# Chlorophyll a-b binding protein chloroplastic (LOC123044554), Triticum aestivum

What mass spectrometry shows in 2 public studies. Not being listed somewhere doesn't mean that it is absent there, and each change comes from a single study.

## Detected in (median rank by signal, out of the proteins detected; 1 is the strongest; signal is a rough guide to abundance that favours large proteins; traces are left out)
  leaf | rank 340 of 4100 (1 study)

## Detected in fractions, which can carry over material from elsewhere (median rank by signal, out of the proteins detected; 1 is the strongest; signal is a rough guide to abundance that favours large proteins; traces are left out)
  leaf, chloroplasts | rank 140 of 550 (1 study)

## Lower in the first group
  leaves of hydroponically grown wheat seedlings (cultivar Leningradskaya 6) | drought (20% PEG-6000, 8 days) vs control | 1.6x (n=3)